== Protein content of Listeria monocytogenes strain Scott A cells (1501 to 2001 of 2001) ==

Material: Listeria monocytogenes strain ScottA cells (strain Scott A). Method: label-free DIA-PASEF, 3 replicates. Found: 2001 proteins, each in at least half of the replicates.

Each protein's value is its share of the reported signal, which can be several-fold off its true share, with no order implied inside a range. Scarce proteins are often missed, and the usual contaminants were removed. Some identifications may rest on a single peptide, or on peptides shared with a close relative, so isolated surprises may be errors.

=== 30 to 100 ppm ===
• alr Alanine racemase
• argH Argininosuccinate lyase
• atpB ATP synthase subunit a
• betL Glycine betaine transporter BetL
• carA Carbamoyl phosphate synthase small chain
• cbiA Cobyrinate a,c-diamide synthase
• cbiL CbiL protein
• cbiN Cobalt transport protein CbiN
• cdsA Phosphatidate cytidylyltransferase
• coaA Pantothenate kinase
• ctaB Protoheme IX farnesyltransferase
• dltC D-alanyl carrier protein
• dnaC Replicative DNA helicase
• flgK Flagellar hook-associated protein 1
• folE GTP cyclohydrolase 1
• folK 2-amino-4-hydroxy-6-hydroxymethyldihydropteridine diphosphokinase
• glpF GlpF protein
• hemN Heme chaperone HemW
• hflX GTPase HflX
• hisD Histidinol dehydrogenase
• hisE Phosphoribosyl-ATP pyrophosphatase
• hisF Imidazole glycerol phosphate synthase subunit HisF
• hisG ATP phosphoribosyltransferase
• hisH Imidazole glycerol phosphate synthase subunit HisH
• hisJ Histidinol-phosphatase
• hisZ ATP phosphoribosyltransferase regulatory subunit
• htpX Protease HtpX homolog
• ilvB Acetolactate synthase
• ilvD Dihydroxy-acid dehydratase
• ilvN Acetolactate synthase small subunit
• inlH Internalin H
• iolA Malonate-semialdehyde dehydrogenase
• iolB 5-deoxy-glucuronate isomerase
• iolC 5-dehydro-2-deoxygluconokinase
• isdG Heme-degrading monooxygenase
• ispG 4-hydroxy-3-methylbut-2-en-1-yl diphosphate synthase (flavodoxin)
• leuA 2-isopropylmalate synthase
• leuD 3-isopropylmalate dehydratase small subunit
• lmaB Antigen B
• lmo0030 Lmo0030 protein
• lmo0032 Lmo0032 protein
• lmo0051 Lmo0051 protein
• lmo0076 methylated-DNA--[protein]-cysteine S-methyltransferase
• lmo0097 Lmo0097 protein
• lmo0103 Lmo0103 protein
• lmo0108 Lmo0108 protein
• lmo0109 Lmo0109 protein
• lmo0119 Lmo0119 protein
• lmo0122 Lmo0122 protein
• lmo0123 Lmo0123 protein
• lmo0124 Lmo0124 protein
• lmo0125 Lmo0125 protein
• lmo0129 Lmo0129 protein
• lmo0136 Lmo0136 protein
• lmo0165 Lmo0165 protein
• lmo0166 UPF0213 protein lmo0166
• lmo0189 Lmo0189 protein
• lmo0227 tRNA-dihydrouridine synthase
• lmo0229 Transcriptional regulator CtsR
• lmo0230 Lmo0230 protein
• lmo0256 Lmo0256 protein
• lmo0274 Lmo0274 protein
• lmo0280 Anaerobic ribonucleoside-triphosphate reductase-activating protein
• lmo0286 Lmo0286 protein
• lmo0323 Lmo0323 protein
• lmo0339 inorganic diphosphatase
• lmo0350 Lmo0350 protein
• lmo0359 Lmo0359 protein
• lmo0360 Lmo0360 protein
• lmo0371 Lmo0371 protein
• lmo0373 Permease IIC component
• lmo0398 Lmo0398 protein
• lmo0411 Lmo0411 protein
• lmo0428 Lmo0428 protein
• lmo0449 Lmo0449 protein
• lmo0451 Lmo0451 protein
• lmo0452 Lmo0452 protein
• lmo0455 Lmo0455 protein
• lmo0458 Lmo0458 protein
• lmo0476 Lmo0476 protein
• lmo0479 Putative secreted protein
• lmo0485 Lmo0485 protein
• lmo0487 Lmo0487 protein
• lmo0492 Lmo0492 protein
• lmo0528 Lmo0528 protein
• lmo0529 Lmo0529 protein
• lmo0532 Lmo0532 protein
• lmo0543 Lmo0543 protein
• lmo0574 Lmo0574 protein
• lmo0588 Deoxyribodipyrimidine photo-lyase
• lmo0590 Lmo0590 protein
• lmo0591 Lmo0591 protein
• lmo0595 O-succinylhomoserine sulfhydrylase
• lmo0599 Lmo0599 protein
• lmo0606 Lmo0606 protein
• lmo0608 Lmo0608 protein
• lmo0609 Lmo0609 protein
• lmo0610 Lmo0610 protein
• lmo0616 C-terminal domain similar to glycerophosphoryl diester phosphodiesterase
• lmo0618 mitogen-activated protein kinase kinase
• lmo0620 Lmo0620 protein
• lmo0628 Lmo0628 protein
• lmo0629 Lmo0629 protein
• lmo0634 Lmo0634 protein
• lmo0635 Lmo0635 protein
• lmo0636 Lmo0636 protein
• lmo0637 Lmo0637 protein
• lmo0648 Lmo0648 protein
• lmo0649 Lmo0649 protein
• lmo0657 Lmo0657 protein
• lmo0658 Lmo0658 protein
• lmo0661 Lmo0661 protein
• lmo0676 Flagellar biosynthetic protein FliP
• lmo0679 Lmo0679 protein
• lmo0684 Lmo0684 protein
• lmo0698 Lmo0698 protein
• lmo0702 Lmo0702 protein
• lmo0704 Lmo0704 protein
• lmo0715 Lmo0715 protein
• lmo0753 Lmo0753 protein
• lmo0755 Lmo0755 protein
• lmo0756 Lmo0756 protein
• lmo0760 Lmo0760 protein
• lmo0777 Lmo0777 protein
• lmo0778 Lmo0778 protein
• lmo0779 UPF0266 membrane protein lmo0779
• lmo0784 Lmo0784 protein
• lmo0792 Lmo0792 protein
• lmo0798 Lmo0798 protein
• lmo0800 Lmo0800 protein
• lmo0806 Lmo0806 protein
• lmo0811 carbonic anhydrase
• lmo0812 Lmo0812 protein
• lmo0824 Lmo0824 protein
• lmo0840 Lmo0840 protein
• lmo0851 Lmo0851 protein
• lmo0858 Lmo0858 protein
• lmo0869 Lmo0869 protein
• lmo0875 Lmo0875 protein
• lmo0883 Lmo0883 protein
• lmo0897 Lmo0897 protein
• lmo0899 Protein SprT-like
• lmo0904 Lmo0904 protein
• lmo0914 Lmo0914 protein
• lmo0917 Lmo0917 protein
• lmo0919 Lmo0919 protein
• lmo0936 Lmo0936 protein
• lmo0939 Lmo0939 protein
• lmo0940 Lmo0940 protein
• lmo0951 Lmo0951 protein
• lmo0960 Lmo0960 protein
• lmo0966 Lmo0966 protein
• lmo0979 Lmo0979 protein
• lmo0981 Lmo0981 protein
• lmo1000 Lmo1000 protein
• lmo1021 Sensor histidine kinase
• lmo1026 Lmo1026 protein
• lmo1033 Lmo1033 protein
• lmo1035 Lmo1035 protein
• lmo1042 Molybdopterin molybdenumtransferase
• lmo1045 Molybdopterin synthase sulfur carrier subunit
• lmo1048 Molybdenum cofactor biosynthesis protein B
• lmo1050 Lmo1050 protein
• lmo1056 Lmo1056 protein
• lmo1064 Lmo1064 protein
• lmo1068 Lmo1068 protein
• lmo1081 Glucose-1-phosphate thymidylyltransferase
• lmo1127 Lmo1127 protein
• lmo1144 Lmo1144 protein
• lmo1146 Lmo1146 protein
• lmo1147 Adenosylcobinamide kinase
• lmo1149 Alpha-ribazole phosphatase
• lmo1150 Regulatory protein similar to Salmonella typhimurium PocR protein
• lmo1160 Phosphate propanoyltransferase
• lmo1166 Lmo1166 protein
• lmo1170 L-threonine kinase
• lmo1172 Lmo1172 protein
• lmo1177 Lmo1177 protein
• lmo1201 Uroporphyrinogen-III C-methyltransferase
• lmo1213 Lmo1213 protein
• lmo1215 Lmo1215 protein
• lmo1218 Lmo1218 protein
• lmo1220 Lmo1220 protein
• lmo1224 Lmo1224 protein
• lmo1225 Lmo1225 protein
• lmo1244 Lmo1244 protein
• lmo1251 Lmo1251 protein
• lmo1252 Lmo1252 protein
• lmo1258 Lmo1258 protein
• lmo1336 5-formyltetrahydrofolate cyclo-ligase
• lmo1337 Lmo1337 protein
• lmo1340 Lmo1340 protein
• lmo1353 Lmo1353 protein
• lmo1374 Dihydrolipoamide acetyltransferase component of pyruvate dehydrogenase complex
• lmo1418 Lmo1418 protein
• lmo1456 UPF0178 protein Lmo1456
• lmo1464 Lmo1464 protein
• lmo1485 Lmo1485 protein
• lmo1508 histidine kinase
• lmo1510 Lmo1510 protein
• lmo1513 cysteine desulfurase
• lmo1516 Ammonium transporter
• lmo1517 Lmo1517 protein
• lmo1528 Lmo1528 protein
• lmo1595 Lmo1595 protein
• lmo1609 Lmo1609 protein
• lmo1613 Lmo1613 protein
• lmo1639 Lmo1639 protein
• lmo1652 Lmo1652 protein
• lmo1669 Lmo1669 protein
• lmo1678 Lmo1678 protein
• lmo1679 cysteine-S-conjugate beta-lyase
• lmo1686 Lmo1686 protein
• lmo1689 Adenine DNA glycosylase
• lmo1690 Lmo1690 protein
• lmo1698 Lmo1698 protein
• lmo1705 Lmo1705 protein
• lmo1719 Lmo1719 protein
• lmo1720 Lmo1720 protein
• lmo1725 Lmo1725 protein
• lmo1727 Lmo1727 protein
• lmo1733 Lmo1733 protein
• lmo1739 Lmo1739 protein
• lmo1777 Lmo1777 protein
• lmo1778 Lmo1778 protein
• lmo1788 Lmo1788 protein
• lmo1795 Lmo1795 protein
• lmo1853 Probable cadmium-transporting ATPase
• lmo1865 Lmo1865 protein
• lmo1869 Lmo1869 protein
• lmo1889 UPF0398 protein lmo1889
• lmo1893 Lmo1893 protein
• lmo1909 Lmo1909 protein
• lmo1959 Lmo1959 protein
• lmo1961 Ferredoxin--NADP reductase 1
• lmo2007 Lmo2007 protein
• lmo2028 Lmo2028 protein
• lmo2029 Lmo2029 protein
• lmo2044 Lmo2044 protein
• lmo2074 Lmo2074 protein
• lmo2076 [Ribosomal protein bS18]-alanine N-acetyltransferase
• lmo2078 tRNA threonylcarbamoyladenosine biosynthesis protein TsaE
• lmo2088 Lmo2088 protein
• lmo2098 Lmo2098 protein
• lmo2100 Lmo2100 protein
• lmo2105 Ferrous iron transport protein B
• lmo2106 Lmo2106 protein
• lmo2107 Lmo2107 protein
• lmo2108 Lmo2108 protein
• lmo2115 Lmo2115 protein
• lmo2130 Lmo2130 protein
• lmo2136 Lmo2136 protein
• lmo2142 Lmo2142 protein
• lmo2143 Lmo2143 protein
• lmo2152 Lmo2152 protein
• lmo2158 UPF0337 protein lmo2158
• lmo2162 Lmo2162 protein
• lmo2172 Lmo2172 protein
• lmo2175 Lmo2175 protein
• lmo2214 Lmo2214 protein
• lmo2221 Lmo2221 protein
• lmo2222 Lmo2222 protein
• lmo2233 Lmo2233 protein
• lmo2235 Lmo2235 protein
• lmo2258 Lmo2258 protein
• lmo2280 Protein gp23
• lmo2287 Putative tape-measure
• lmo2289 Protein gp14
• lmo2303 Protein gp66
• lmo2315 Lmo2315 protein
• lmo2339 Lmo2339 protein
• lmo2343 Lmo2343 protein
• lmo2349 Lmo2349 protein
• lmo2353 Lmo2353 protein
• lmo2355 Lmo2355 protein
• lmo2359 Lmo2359 protein
• lmo2362 Glutamate/gamma-aminobutyrate antiporter
• lmo2383 Lmo2383 protein
• lmo2385 Lmo2385 protein
• lmo2387 Lmo2387 protein
• lmo2388 Lmo2388 protein
• lmo2399 Lmo2399 protein
• lmo2418 Lmo2418 protein
• lmo2429 Lmo2429 protein
• lmo2432 Lmo2432 protein
• lmo2437 Lmo2437 protein
• lmo2441 Lmo2441 protein
• lmo2464 Lmo2464 protein
• lmo2479 Lmo2479 protein
• lmo2493 Lmo2493 protein
• lmo2502 Lmo2502 protein
• lmo2516 Lmo2516 protein
• lmo2521 N-acetylglucosaminyldiphosphoundecaprenol N-acetyl-beta-D-mannosaminyltransferase
• lmo2554 Lmo2554 protein
• lmo2555 Lmo2555 protein
• lmo2578 Lmo2578 protein
• lmo2581 Putative hemin transport system permease protein HrtB
• lmo2589 Lmo2589 protein
• lmo2602 Lmo2602 protein
• lmo2604 Lmo2604 protein
• lmo2635 Lmo2635 protein
• lmo2639 Lmo2639 protein
• lmo2642 Lmo2642 protein
• lmo2646 Lmo2646 protein
• lmo2648 Lmo2648 protein
• lmo2650 Lmo2650 protein
• lmo2651 Lmo2651 protein
• lmo2652 Lmo2652 protein
• lmo2670 Lmo2670 protein
• lmo2671 Lmo2671 protein
• lmo2685 Lmo2685 protein
• lmo2712 Lmo2712 protein
• lmo2721 Lmo2721 protein
• lmo2727 Lmo2727 protein
• lmo2729 Lmo2729 protein
• lmo2733 Lmo2733 protein
• lmo2734 Lmo2734 protein
• lmo2735 Sucrose phosphorylase
• lmo2737 Lmo2737 protein
• lmo2740 Lmo2740 protein
• lmo2745 Lmo2745 protein
• lmo2750 Lmo2750 protein
• lmo2757 DNA helicase RecQ
• lmo2765 Lmo2765 protein
• lmo2768 Lmo2768 protein
• lmo2772 Lmo2772 protein
• lmo2781 Lmo2781 protein
• lmo2789 Lmo2789 protein
• lmo2795 Lmo2795 protein
• lmo2796 Lmo2796 protein
• lmo2798 Lmo2798 protein
• lmo2815 Lmo2815 protein
• lmo2820 Amino-terminal domain similar to transcription regulators
• lmo2827 Lmo2827 protein
• lmo2833 Lmo2833 protein
• lmo2835 Lmo2835 protein
• lmo2840 Sucrose phosphorylase
• lmo2845 Lmo2845 protein
• mecA Adapter protein MecA
• menC o-succinylbenzoate synthase
• menE 2-succinylbenzoate--CoA ligase
• nadA Quinolinate synthase
• nanE Putative N-acetylmannosamine-6-phosphate 2-epimerase
• nnrD ADP-dependent (S)-NAD(P)H-hydrate dehydratase
• nth Endonuclease III
• nusB Transcription antitermination protein NusB
• pduQ PduQ protein
• phoP Two-component response phosphate regulator
• phoR histidine kinase
• potA Spermidine/putrescine import ATP-binding protein PotA
• prmA Ribosomal protein L11 methyltransferase
• prmC Release factor glutamine methyltransferase
• proB Glutamate 5-kinase
• ptcA Putrescine carbamoyltransferase
• purE N5-carboxyaminoimidazole ribonucleotide mutase
• pyrB Aspartate carbamoyltransferase catalytic subunit
• pyrK Dihydroorotate dehydrogenase B (NAD(+)), electron transfer subunit
• queG Epoxyqueuosine reductase
• recF DNA replication and repair protein RecF
• recO DNA repair protein RecO
• recS RecS protein
• recU Holliday junction resolvase RecU
• ribC FAD synthetase
• rsbS RsbS protein
• rsmI Ribosomal RNA small subunit methyltransferase I
• scpA Segregation and condensation protein A
• sepA Linear primary-alkylsulfatase
• sigH RNA polymerase sigma-30 factor (Sigma-H)
• ssb2 Single-stranded DNA-binding protein 2
• tmcAL tRNA(Met) cytidine acetate ligase
• tpiA2 Probable triosephosphate isomerase 2
• trhO tRNA uridine(34) hydroxylase
• trmR tRNA 5-hydroxyuridine methyltransferase
• trpC Indole-3-glycerol phosphate synthase
• trpF N-(5'-phosphoribosyl)anthranilate isomerase
• truA tRNA pseudouridine synthase A
• xerC Tyrosine recombinase XerC
• yabA Replication initiation control protein YabA
• ybeY Endoribonuclease YbeY
• zurA Zinc uptake system ATP-binding protein ZurA

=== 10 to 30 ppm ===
• cca CCA-adding enzyme
• comEB ComE operon protein 2
• ecfT Energy-coupling factor transporter transmembrane protein EcfT
• eutC Ethanolamine ammonia-lyase small subunit
• gatC Aspartyl/glutamyl-tRNA(Asn/Gln) amidotransferase subunit C
• gbuB GbuB protein
• hly Listeriolysin O
• inlB Internalin B
• iolD 3D-(3,5/4)-trihydroxycyclohexane-1,2-dione hydrolase
• ispH 4-hydroxy-3-methylbut-2-enyl diphosphate reductase
• lmo0075 Lmo0075 protein
• lmo0077 Lmo0077 protein
• lmo0113 Lmo0113 protein
• lmo0126 Lmo0126 protein
• lmo0157 DNA 5'-3' helicase
• lmo0207 Uncharacterized lipoprotein Lmo0207
• lmo0217 Lmo0217 protein
• lmo0257 3'-phosphate/5'-hydroxy nucleic acid ligase
• lmo0294 Lmo0294 protein
• lmo0295 Lmo0295 protein
• lmo0296 Lmo0296 protein
• lmo0303 Putaive secreted, lysin rich protein
• lmo0347 phosphoenolpyruvate--glycerone phosphotransferase
• lmo0368 Uncharacterized Nudix hydrolase lmo0368
• lmo0407 Lmo0407 protein
• lmo0450 Lmo0450 protein
• lmo0474 Lmo0474 protein
• lmo0500 Lmo0500 protein
• lmo0501 Lmo0501 protein
• lmo0507 Lmo0507 protein
• lmo0526 Lmo0526 protein
• lmo0596 Lmo0596 protein
• lmo0646 Lmo0646 protein
• lmo0655 Lmo0655 protein
• lmo0752 Lmo0752 protein
• lmo0757 Lmo0757 protein
• lmo0822 Lmo0822 protein
• lmo0868 Lmo0868 protein
• lmo0880 Cell wall protein Lmo0880
• lmo0910 Lmo0910 protein
• lmo0916 Lmo0916 protein
• lmo0928 Putative 3-methyladenine DNA glycosylase
• lmo0945 Lmo0945 protein
• lmo0986 Lmo0986 protein
• lmo1024 Lmo1024 protein
• lmo1043 Lmo1043 protein
• lmo1074 Transport permease protein
• lmo1080 Lmo1080 protein
• lmo1083 dTDP-glucose 4,6-dehydratase
• lmo1084 dTDP-4-dehydrorhamnose reductase
• lmo1126 Lmo1126 protein
• lmo1131 Lmo1131 protein
• lmo1145 Lmo1145 protein
• lmo1161 Lmo1161 protein
• lmo1162 Lmo1162 protein
• lmo1179 Lmo1179 protein
• lmo1200 Lmo1200 protein
• lmo1343 Lmo1343 protein
• lmo1391 Lmo1391 protein
• lmo1400 Lmo1400 protein
• lmo1419 Lmo1419 protein
• lmo1500 Lmo1500 protein
• lmo1618 Lmo1618 protein
• lmo1701 Lmo1701 protein
• lmo1736 Lmo1736 protein
• lmo1761 Lmo1761 protein
• lmo1884 Lmo1884 protein
• lmo1943 Lmo1943 protein
• lmo1970 Lmo1970 protein
• lmo1976 Lmo1976 protein
• lmo2062 Lmo2062 protein
• lmo2070 Lmo2070 protein
• lmo2085 Putative peptidoglycan bound protein (LPXTG motif)
• lmo2087 Multidrug export protein MepA
• lmo2146 Lmo2146 protein
• lmo2170 Probable nitronate monooxygenase
• lmo2178 Putative peptidoglycan bound protein (LPXTG motif)
• lmo2240 Lmo2240 protein
• lmo2241 Lmo2241 protein
• lmo2246 Lmo2246 protein
• lmo2260 Lmo2260 protein
• lmo2265 UPF0344 protein lmo2265
• lmo2272 Lmo2272 protein
• lmo2299 Putative portal protein
• lmo2317 Lmo2317 protein
• lmo2319 Lmo2319 protein
• lmo2377 Lmo2377 protein
• lmo2378 Lmo2378 protein
• lmo2382 Lmo2382 protein
• lmo2423 Lmo2423 protein
• lmo2435 Lmo2435 protein
• lmo2492 Lmo2492 protein
• lmo2499 Phosphate-binding protein
• lmo2522 Lmo2522 protein
• lmo2567 Lmo2567 protein
• lmo2588 Lmo2588 protein
• lmo2595 Lmo2595 protein
• lmo2679 histidine kinase
• lmo2714 Cell wall protein Lmo2714
• lmo2760 Lmo2760 protein
• lmo2771 Lmo2771 protein
• lmo2800 Lmo2800 protein
• lmo2813 Lmo2813 protein
• lmo2851 Lmo2851 protein
• mntC Manganese transport system membrane protein MntC
• nadC Probable nicotinate-nucleotide pyrophosphorylase [carboxylating]
• oatA Peptidoglycan O-acetyltransferase OatA
• opuCD OpuCD protein
• pyrD Dihydroorotate dehydrogenase B (NAD(+)), catalytic subunit
• rhaA L-rhamnose isomerase
• rnpA Ribonuclease P protein component
• scpB Segregation and condensation protein B
• trpE Anthranilate synthase component 1
• udk Uridine kinase
• zurM Metal (Zinc) transport protein (ABC transporter,permease protein)

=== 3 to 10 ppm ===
• lmo0100 Lmo0100 protein
• lmo0160 Putative peptidoglycan bound protein (LPXTG motif)
• lmo0680 Lmo0680 protein
• lmo2318 Lmo2318 protein
• lmo2356 Lmo2356 protein
• trpD Anthranilate phosphoribosyltransferase